RHTO_03678, DNA-directed RNA polymerase, Rhodotorula toruloides

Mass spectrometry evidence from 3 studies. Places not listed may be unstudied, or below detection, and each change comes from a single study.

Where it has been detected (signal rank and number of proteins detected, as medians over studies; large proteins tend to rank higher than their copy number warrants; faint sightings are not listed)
- cultured cells: rank 1400 of 2800 (3 studies, 640 to 1800)

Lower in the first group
- xylose vs glucose as sole carbon source, in Rhodotorula toruloides CBS 14 cells grown in batch bioreactor cultures under nitrogen limitation: 1.9× (n=3)
- 120 h stationary phase vs 48 h exponential phase, in Rhodotorula toruloides cells grown on xylose in batch bioreactors: 1.7× (n=3)
- 168 h late stationary phase vs 48 h exponential phase, in Rhodotorula toruloides cells grown on xylose in batch bioreactors: 1.6× (n=3)